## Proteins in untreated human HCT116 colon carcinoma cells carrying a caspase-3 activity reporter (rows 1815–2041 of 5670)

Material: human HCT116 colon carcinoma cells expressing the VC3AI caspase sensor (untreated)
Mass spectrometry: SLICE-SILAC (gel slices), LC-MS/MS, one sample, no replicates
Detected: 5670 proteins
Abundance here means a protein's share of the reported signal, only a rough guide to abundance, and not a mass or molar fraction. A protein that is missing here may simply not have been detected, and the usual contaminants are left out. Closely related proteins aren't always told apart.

1815. ARIH1, E3 ubiquitin-protein ligase ARIH1 [Q9Y4X5]	56 ppm
1816. YY1, Transcriptional repressor protein YY1 [P25490]	56 ppm
1817. GAK, Cyclin-G-associated kinase [O14976]	56 ppm
1818. MYG1, MYG1 exonuclease [Q9HB07]	56 ppm
1819. NOC4L, Nucleolar complex protein 4 homolog [Q9BVI4]	56 ppm
1820. ESF1, ESF1 homolog [Q9H501]	56 ppm
1821. NUP214, Nuclear pore complex protein Nup214 [P35658]	56 ppm
1822. TJP2, Tight junction protein 2 [Q9UDY2]	56 ppm
1823. AP1M2, AP-1 complex subunit mu-2 [Q9Y6Q5]	55 ppm
1824. HSD17B11, Estradiol 17-beta-dehydrogenase 11 [Q8NBQ5]	55 ppm
1825. AIP, AH receptor-interacting protein [O00170]	55 ppm
1826. TCF25, Ribosome quality control complex subunit TCF25 [Q9BQ70]	55 ppm
1827. PPIL4, Peptidyl-prolyl cis-trans isomerase-like 4 [Q8WUA2]	55 ppm
1828. SH3GL1, Endophilin-A2 [Q99961]	55 ppm
1829. TTC4, Tetratricopeptide repeat protein 4 [O95801]	55 ppm
1830. CNOT9, CCR4-NOT transcription complex subunit 9 [Q92600]	55 ppm
1831. ZNRD2, Protein ZNRD2 [O60232]	55 ppm
1832. NELFB, Negative elongation factor B [Q8WX92]	55 ppm
1833. SQSTM1, Sequestosome-1 [Q13501]	55 ppm
1834. EPS8, Epidermal growth factor receptor kinase substrate 8 [Q12929]	55 ppm
1835. PFDN4, Prefoldin subunit 4 [Q9NQP4]	55 ppm
1836. MAP2K3, Dual specificity mitogen-activated protein kinase kinase 3 [P46734]	55 ppm
1837. RPRD1B, Regulation of nuclear pre-mRNA domain-containing protein 1B [Q9NQG5]	55 ppm
1838. CPSF2, Cleavage and polyadenylation specificity factor subunit 2 [Q9P2I0]	55 ppm
1839. STT3B, Dolichyl-diphosphooligosaccharide--protein glycosyltransferase subunit STT3B [Q8TCJ2]	55 ppm
1840. VPS25, Vacuolar protein-sorting-associated protein 25 [Q9BRG1]	54 ppm
1841. SHMT1, Serine hydroxymethyltransferase, cytosolic [P34896]	54 ppm
1842. NOP14, Nucleolar protein 14 [P78316]	54 ppm
1843. LSR, Lipolysis-stimulated lipoprotein receptor [Q86X29]	54 ppm
1844. RBM34, RNA-binding protein 34 [P42696]	54 ppm
1845. TACO1, Translational activator of cytochrome c oxidase 1 [Q9BSH4]	54 ppm
1846. GEMIN4, Gem-associated protein 4 [P57678]	54 ppm
1847. ARPC5L, Actin-related protein 2/3 complex subunit 5-like protein [Q9BPX5]	54 ppm
1848. EIF1AX/EIF1AY, Eukaryotic translation initiation factor 1A, X-chromosomal [P47813]	54 ppm
1849. WDR18, WD repeat-containing protein 18 [Q9BV38]	54 ppm
1850. PELO, Protein pelota homolog [Q9BRX2]	54 ppm
1851. HDGFL2, Hepatoma-derived growth factor-related protein 2 [Q7Z4V5]	54 ppm
1852. TP53I3, Quinone oxidoreductase PIG3 [Q53FA7]	54 ppm
1853. AARSD1, Alanyl-tRNA editing protein Aarsd1 [Q9BTE6]	54 ppm
1854. SETD1A, Histone-lysine N-methyltransferase SETD1A [O15047]	54 ppm
1855. BYSL, Bystin [Q13895]	54 ppm
1856. NDUFA8, NADH dehydrogenase [ubiquinone] 1 alpha subcomplex subunit 8 [P51970]	54 ppm
1857. IFT25, Intraflagellar transport protein 25 homolog [Q9Y547]	54 ppm
1858. UBE3C, Ubiquitin-protein ligase E3C [Q15386]	54 ppm
1859. SNCG, Gamma-synuclein [O76070]	54 ppm
1860. NOL6, Nucleolar protein 6 [Q9H6R4]	54 ppm
1861. PARVA, Alpha-parvin [Q9NVD7]	53 ppm
1862. LIN7C, Protein lin-7 homolog C [Q9NUP9]	53 ppm
1863. DIABLO, Diablo IAP-binding mitochondrial protein [Q9NR28]	53 ppm
1864. CBFB, Core-binding factor subunit beta [Q13951]	53 ppm
1865. ACOT13, Acyl-coenzyme A thioesterase 13 [Q9NPJ3]	53 ppm
1866. TK1, Thymidine kinase, cytosolic [P04183]	53 ppm
1867. BRAT1, Integrator complex assembly factor BRAT1 [Q6PJG6]	53 ppm
1868. CDC42BPB, Serine/threonine-protein kinase MRCK beta [Q9Y5S2]	53 ppm
1869. DDAH1, N(G),N(G)-dimethylarginine dimethylaminohydrolase 1 [O94760]	53 ppm
1870. RBM22, Pre-mRNA-splicing factor RBM22 [Q9NW64]	53 ppm
1871. OSBPL3, Oxysterol-binding protein-related protein 3 [Q9H4L5]	53 ppm
1872. PPCS, Phosphopantothenate--cysteine ligase [Q9HAB8]	53 ppm
1873. HSDL1, Inactive hydroxysteroid dehydrogenase-like protein 1 [Q3SXM5]	53 ppm
1874. SDAD1, Protein SDA1 homolog [Q9NVU7]	53 ppm
1875. ACBD3, Golgi resident protein GCP60 [Q9H3P7]	53 ppm
1876. PKN2, Serine/threonine-protein kinase N2 [Q16513]	53 ppm
1877. SEL1L, Protein sel-1 homolog 1 [Q9UBV2]	53 ppm
1878. BLVRA, Biliverdin reductase A [P53004]	53 ppm
1879. URB1, Nucleolar pre-ribosomal-associated protein 1 [O60287]	53 ppm
1880. SCAF8, SR-related and CTD-associated factor 8 [Q9UPN6]	53 ppm
1881. VCPIP1, Deubiquitinating protein VCPIP1 [Q96JH7]	53 ppm
1882. LARS2, Leucine--tRNA ligase, mitochondrial [Q15031]	52 ppm
1883. AHCYL1, S-adenosylhomocysteine hydrolase-like protein 1 [O43865]	52 ppm
1884. ITGA6, Integrin alpha-6 [P23229]	52 ppm
1885. CUL5, Cullin-5 [Q93034]	52 ppm
1886. NDUFA6, NADH dehydrogenase [ubiquinone] 1 alpha subcomplex subunit 6 [P56556]	52 ppm
1887. CSTF2, Cleavage stimulation factor subunit 2 [P33240]	52 ppm
1888. PI4K2A, Phosphatidylinositol 4-kinase type 2-alpha [Q9BTU6]	52 ppm
1889. TEX10, Testis-expressed protein 10 [Q9NXF1]	52 ppm
1890. TRIP13, Pachytene checkpoint protein 2 homolog [Q15645]	52 ppm
1891. RNF20, E3 ubiquitin-protein ligase BRE1A [Q5VTR2]	52 ppm
1892. RBM3, RNA-binding protein 3 [P98179]	52 ppm
1893. IDH3B, Isocitrate dehydrogenase [NAD] subunit beta, mitochondrial [O43837]	52 ppm
1894. SDF2L1, Stromal cell-derived factor 2-like protein 1 [Q9HCN8]	51 ppm
1895. POLD1, DNA polymerase delta catalytic subunit [P28340]	51 ppm
1896. PPAN, Suppressor of SWI4 1 homolog [Q9NQ55]	51 ppm
1897. DYNC1LI2, Cytoplasmic dynein 1 light intermediate chain 2 [O43237]	51 ppm
1898. MRPS2, Small ribosomal subunit protein uS2m [Q9Y399]	51 ppm
1899. JPT1, Jupiter microtubule associated homolog 1 [Q9UK76]	51 ppm
1900. TRMT1, tRNA (guanine(26)-N(2))-dimethyltransferase [Q9NXH9]	51 ppm
1901. VPS4B, Vacuolar protein sorting-associated protein 4B [O75351]	51 ppm
1902. SARS2, Serine--tRNA ligase, mitochondrial [Q9NP81]	51 ppm
1903. DFFA, DNA fragmentation factor subunit alpha [O00273]	51 ppm
1904. NDRG3, Protein NDRG3 [Q9UGV2]	51 ppm
1905. SYAP1, Synapse-associated protein 1 [Q96A49]	51 ppm
1906. MED17, Mediator of RNA polymerase II transcription subunit 17 [Q9NVC6]	51 ppm
1907. TMEM70, Transmembrane protein 70, mitochondrial [Q9BUB7]	51 ppm
1908. UBA3, NEDD8-activating enzyme E1 catalytic subunit [Q8TBC4]	51 ppm
1909. PTPA, Serine/threonine-protein phosphatase 2A activator [Q15257]	51 ppm
1910. SNX9, Sorting nexin-9 [Q9Y5X1]	51 ppm
1911. UAP1, UDP-N-acetylhexosamine pyrophosphorylase [Q16222]	51 ppm
1912. TRUB1, Pseudouridylate synthase TRUB1 [Q8WWH5]	50 ppm
1913. EXOSC6, Exosome complex component MTR3 [Q5RKV6]	50 ppm
1914. TERF2IP, Telomeric repeat-binding factor 2-interacting protein 1 [Q9NYB0]	50 ppm
1915. STX7, Syntaxin-7 [O15400]	50 ppm
1916. MRPL43, Large ribosomal subunit protein mL43 [Q8N983]	50 ppm
1917. KIF2A, Kinesin-like protein KIF2A [O00139]	50 ppm
1918. NUP85, Nuclear pore complex protein Nup85 [Q9BW27]	50 ppm
1919. ITCH, E3 ubiquitin-protein ligase Itchy homolog [Q96J02]	50 ppm
1920. GABARAPL2, Gamma-aminobutyric acid receptor-associated protein-like 2 [P60520]	50 ppm
1921. REXO2, Oligoribonuclease, mitochondrial [Q9Y3B8]	50 ppm
1922. UTP6, U3 small nucleolar RNA-associated protein 6 homolog [Q9NYH9]	50 ppm
1923. IFITM3, Interferon-induced transmembrane protein 3 [Q01628]	50 ppm
1924. HSDL2, Hydroxysteroid dehydrogenase-like protein 2 [Q6YN16]	50 ppm
1925. PDIA5, Protein disulfide-isomerase A5 [Q14554]	50 ppm
1926. EIF2B1, Translation initiation factor eIF2B subunit alpha [Q14232]	50 ppm
1927. HDHD5, Haloacid dehalogenase-like hydrolase domain-containing 5 [Q9BXW7]	49 ppm
1928. ZNF326, DBIRD complex subunit ZNF326 [Q5BKZ1]	49 ppm
1929. CD59, CD59 glycoprotein [P13987]	49 ppm
1930. EXOSC7, Exosome complex component RRP42 [Q15024]	49 ppm
1931. FAHD1, Oxaloacetate tautomerase FAHD1, mitochondrial [Q6P587]	49 ppm
1932. NT5DC3, 5'-nucleotidase domain-containing protein 3 [Q86UY8]	49 ppm
1933. PICALM, Phosphatidylinositol-binding clathrin assembly protein [Q13492]	49 ppm
1934. WBP11, WW domain-binding protein 11 [Q9Y2W2]	49 ppm
1935. DCK, Deoxycytidine kinase [P27707]	49 ppm
1936. CHTF18, Chromosome transmission fidelity protein 18 homolog [Q8WVB6]	49 ppm
1937. HIP1R, Huntingtin-interacting protein 1-related protein [O75146]	49 ppm
1938. HCCS, Holocytochrome c-type synthase [P53701]	49 ppm
1939. TNPO2, Transportin-2 [O14787]	49 ppm
1940. SYNJ2BP, Synaptojanin-2-binding protein [P57105]	49 ppm
1941. GDF15, Growth/differentiation factor 15 [Q99988]	49 ppm
1942. FAM50A, Protein FAM50A [Q14320]	49 ppm
1943. SPINT2, Kunitz-type protease inhibitor 2 [O43291]	49 ppm
1944. AGFG1, Arf-GAP domain and FG repeat-containing protein 1 [P52594]	49 ppm
1945. NCAPG, Condensin complex subunit 3 [Q9BPX3]	49 ppm
1946. DNAJC2, DnaJ homolog subfamily C member 2 [Q99543]	49 ppm
1947. NDUFB10, NADH dehydrogenase [ubiquinone] 1 beta subcomplex subunit 10 [O96000]	49 ppm
1948. CTSB, Cathepsin B [P07858]	49 ppm
1949. STRN3, Striatin-3 [Q13033]	49 ppm
1950. CISD1, CDGSH iron-sulfur domain-containing protein 1 [Q9NZ45]	49 ppm
1951. FTL, Ferritin light chain [P02792]	48 ppm
1952. SMARCB1, SWI/SNF-related matrix-associated actin-dependent regulator of chromatin subfamily B member 1 [Q12824]	48 ppm
1953. GIGYF2, GRB10-interacting GYF protein 2 [Q6Y7W6]	48 ppm
1954. TFAM, Transcription factor A, mitochondrial [Q00059]	48 ppm
1955. ARL2, ADP-ribosylation factor-like protein 2 [P36404]	48 ppm
1956. PPIF, Peptidyl-prolyl cis-trans isomerase F, mitochondrial [P30405]	48 ppm
1957. FASTKD2, FAST kinase domain-containing protein 2, mitochondrial [Q9NYY8]	48 ppm
1958. TBC1D4, TBC1 domain family member 4 [O60343]	48 ppm
1959. PHPT1, 14 kDa phosphohistidine phosphatase [Q9NRX4]	48 ppm
1960. MRPL11, Large ribosomal subunit protein uL11m [Q9Y3B7]	48 ppm
1961. TST, Thiosulfate sulfurtransferase [Q16762]	48 ppm
1962. PDPR, Pyruvate dehydrogenase phosphatase regulatory subunit, mitochondrial [Q8NCN5]	48 ppm
1963. CDC123, Translation initiation factor eIF2 assembly protein [O75794]	48 ppm
1964. WDR44, WD repeat-containing protein 44 [Q5JSH3]	48 ppm
1965. POLR1E, DNA-directed RNA polymerase I subunit RPA49 [Q9GZS1]	48 ppm
1966. DCUN1D5, DCN1-like protein 5 [Q9BTE7]	48 ppm
1967. RELA, Transcription factor p65 [Q04206]	48 ppm
1968. RAB5A, Ras-related protein Rab-5A [P20339]	48 ppm
1969. ARID1A, AT-rich interactive domain-containing protein 1A [O14497]	48 ppm
1970. ERC1, ELKS/Rab6-interacting/CAST family member 1 [Q8IUD2]	48 ppm
1971. PDCD2L, Programmed cell death protein 2-like [Q9BRP1]	48 ppm
1972. RBBP7, Histone-binding protein RBBP7 [Q16576]	48 ppm
1973. RCN2, Reticulocalbin-2 [Q14257]	48 ppm
1974. EXOSC4, Exosome complex component RRP41 [Q9NPD3]	48 ppm
1975. GNAI3, Guanine nucleotide-binding protein G(i) subunit alpha-3 [P08754]	48 ppm
1976. RFC3, Replication factor C subunit 3 [P40938]	48 ppm
1977. DIDO1, Death-inducer obliterator 1 [Q9BTC0]	48 ppm
1978. AAAS, Aladin [Q9NRG9]	48 ppm
1979. MRPS6, Small ribosomal subunit protein bS6m [P82932]	48 ppm
1980. RABGGTB, Geranylgeranyl transferase type-2 subunit beta [P53611]	48 ppm
1981. MRPL19, Large ribosomal subunit protein bL19m [P49406]	48 ppm
1982. LLGL2, LLGL scribble cell polarity complex component 2 [Q6P1M3]	48 ppm
1983. FAM98A, Protein FAM98A [Q8NCA5]	48 ppm
1984. SPCS2, Signal peptidase complex subunit 2 [Q15005]	47 ppm
1985. NENF, Neudesin [Q9UMX5]	47 ppm
1986. CLNS1A, Methylosome subunit pICln [P54105]	47 ppm
1987. HRAS, GTPase HRas [P01112]	47 ppm
1988. TRIP12, E3 ubiquitin-protein ligase TRIP12 [Q14669]	47 ppm
1989. MRPL38, Large ribosomal subunit protein mL38 [Q96DV4]	47 ppm
1990. MYO1D, Unconventional myosin-Id [O94832]	47 ppm
1991. POLR1B, DNA-directed RNA polymerase I subunit RPA2 [Q9H9Y6]	47 ppm
1992. CFAP20, Cilia- and flagella-associated protein 20 [Q9Y6A4]	47 ppm
1993. KIF4A, Chromosome-associated kinesin KIF4A [O95239]	47 ppm
1994. UBE2S, Ubiquitin-conjugating enzyme E2 S [Q16763]	47 ppm
1995. MPP7, MAGUK p55 subfamily member 7 [Q5T2T1]	47 ppm
1996. ACSF3, Malonate--CoA ligase ACSF3, mitochondrial [Q4G176]	47 ppm
1997. TSTD1, Thiosulfate:glutathione sulfurtransferase [Q8NFU3]	47 ppm
1998. RANBP3, Ran-binding protein 3 [Q9H6Z4]	47 ppm
1999. SAMHD1, Deoxynucleoside triphosphate triphosphohydrolase SAMHD1 [Q9Y3Z3]	47 ppm
2000. DNAJC13, DnaJ homolog subfamily C member 13 [O75165]	47 ppm
2001. JMJD6, Bifunctional arginine demethylase and lysyl-hydroxylase JMJD6 [Q6NYC1]	47 ppm
2002. TRAPPC3, Trafficking protein particle complex subunit 3 [O43617]	47 ppm
2003. SNX27, Sorting nexin-27 [Q96L92]	47 ppm
2004. SMPD4, Sphingomyelin phosphodiesterase 4 [Q9NXE4]	46 ppm
2005. RBBP5, Retinoblastoma-binding protein 5 [Q15291]	46 ppm
2006. EXOSC5, Exosome complex component RRP46 [Q9NQT4]	46 ppm
2007. SQOR, Sulfide:quinone oxidoreductase, mitochondrial [Q9Y6N5]	46 ppm
2008. LSM4, U6 snRNA-associated Sm-like protein LSm4 [Q9Y4Z0]	46 ppm
2009. KRI1, Protein KRI1 homolog [Q8N9T8]	46 ppm
2010. CPT2, Carnitine O-palmitoyltransferase 2, mitochondrial [P23786]	46 ppm
2011. TMEM106B, Transmembrane protein 106B [Q9NUM4]	46 ppm
2012. PRKACB, cAMP-dependent protein kinase catalytic subunit beta [P22694]	46 ppm
2013. UFD1, Ubiquitin recognition factor in ER-associated degradation protein 1 [Q92890]	46 ppm
2014. PDCL3, Phosducin-like protein 3 [Q9H2J4]	46 ppm
2015. NELFCD, Negative elongation factor C/D [Q8IXH7]	46 ppm
2016. MAGED2, Melanoma-associated antigen D2 [Q9UNF1]	46 ppm
2017. PTK7, Inactive tyrosine-protein kinase 7 [Q13308]	46 ppm
2018. INTS1, Integrator complex subunit 1 [Q8N201]	46 ppm
2019. INTS3, Integrator complex subunit 3 [Q68E01]	46 ppm
2020. LPCAT1, Lysophosphatidylcholine acyltransferase 1 [Q8NF37]	46 ppm
2021. PRKAR2A, cAMP-dependent protein kinase type II-alpha regulatory subunit [P13861]	46 ppm
2022. CRK, Adapter molecule crk [P46108]	46 ppm
2023. UBAP2, Ubiquitin-associated protein 2 [Q5T6F2]	46 ppm
2024. PELP1, Proline-, glutamic acid- and leucine-rich protein 1 [Q8IZL8]	46 ppm
2025. NUP62, Nuclear pore glycoprotein p62 [P37198]	46 ppm
2026. MRPL15, Large ribosomal subunit protein uL15m [Q9P015]	46 ppm
2027. GNAI1, Guanine nucleotide-binding protein G(i) subunit alpha-1 [P63096]	46 ppm
2028. ENOPH1, Enolase-phosphatase E1 [Q9UHY7]	46 ppm
2029. YTHDF3, YTH domain-containing family protein 3 [Q7Z739]	46 ppm
2030. POP1, Ribonucleases P/MRP protein subunit POP1 [Q99575]	45 ppm
2031. NUDT2, Bis(5'-nucleosyl)-tetraphosphatase [asymmetrical] [P50583]	45 ppm
2032. STK24, Serine/threonine-protein kinase 24 [Q9Y6E0]	45 ppm
2033. NEK9, Serine/threonine-protein kinase Nek9 [Q8TD19]	45 ppm
2034. NDUFA10, NADH dehydrogenase [ubiquinone] 1 alpha subcomplex subunit 10, mitochondrial [O95299]	45 ppm
2035. DAP3, Small ribosomal subunit protein mS29 [P51398]	45 ppm
2036. AASDHPPT, L-aminoadipate-semialdehyde dehydrogenase-phosphopantetheinyl transferase [Q9NRN7]	45 ppm
2037. RPS6KA3, Ribosomal protein S6 kinase alpha-3 [P51812]	45 ppm
2038. NSDHL, Sterol-4-alpha-carboxylate 3-dehydrogenase, decarboxylating [Q15738]	45 ppm
2039. PSMF1, Proteasome inhibitor PI31 subunit [Q92530]	45 ppm
2040. IMP3, U3 small nucleolar ribonucleoprotein protein IMP3 [Q9NV31]	45 ppm
2041. MAK16, Protein MAK16 homolog [Q9BXY0]	45 ppm